Title: Effect of USP18 knockdown on the proteome of differentiating human 7304.1 skeletal muscle cells

USP18 is a deubiquitinase best known for removing ISG15 from proteins and for restraining type I interferon signalling. In these human skeletal muscle cells, depleting USP18 pushes myoblasts out of proliferation and into differentiation, apparently independently of ISG15. Cells were transfected with an siRNA against USP18 or put through a control transfection, then cultured in serum-free differentiation medium before whole-cell proteomics.

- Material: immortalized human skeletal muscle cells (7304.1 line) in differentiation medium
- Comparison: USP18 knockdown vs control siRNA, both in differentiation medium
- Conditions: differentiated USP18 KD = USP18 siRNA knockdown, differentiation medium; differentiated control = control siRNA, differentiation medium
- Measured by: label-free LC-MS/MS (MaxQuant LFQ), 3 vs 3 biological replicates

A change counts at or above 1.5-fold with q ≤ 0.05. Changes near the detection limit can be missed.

Of 1945 proteins compared, 10 were higher and 7 lower in “differentiated USP18 KD” than in “differentiated control”.

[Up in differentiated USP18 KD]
- CKB, Creatine kinase B-type; 3.5x
- TTN, Titin; 3.1x
- ENO3, Beta-enolase; 2.5x
- RPL9, Large ribosomal subunit protein uL6; 2.4x
- MYH3, Myosin-3; 2.2x
- SYNPO2L, Synaptopodin 2-like protein; 1.8x
- UNC45B, Protein unc-45 homolog B; 1.7x
- CYB5R1, NADH-cytochrome b5 reductase 1; 1.7x
- GAMT, Guanidinoacetate N-methyltransferase; 1.6x
- RPS7, Small ribosomal subunit protein eS7; 1.5x

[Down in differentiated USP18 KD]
- TCEAL3/TCEAL5, Transcription elongation factor A protein-like 3; 3x
- TFRC, Transferrin receptor protein 1; 1.9x
- SCP2, Sterol carrier protein 2; 1.8x
- CLINT1, Clathrin interactor 1; 1.7x
- ACSL1, Long-chain-fatty-acid--CoA ligase 1; 1.6x
- PITRM1, Presequence protease, mitochondrial; 1.6x
- PAFAH1B2, Platelet-activating factor acetylhydrolase IB subunit alpha2; 1.5x

Most of the proteins that rise with USP18 knockdown are markers of myogenic differentiation: embryonic myosin MYH3, titin, the myosin chaperone UNC45B, SYNPO2L, and the muscle energy enzymes ENO3 and CKB. This suggests the knocked-down cultures are further along in differentiation. The transferrin receptor TFRC, a marker of proliferating cells, is lower; a single siRNA was used, so off-target effects cannot be excluded.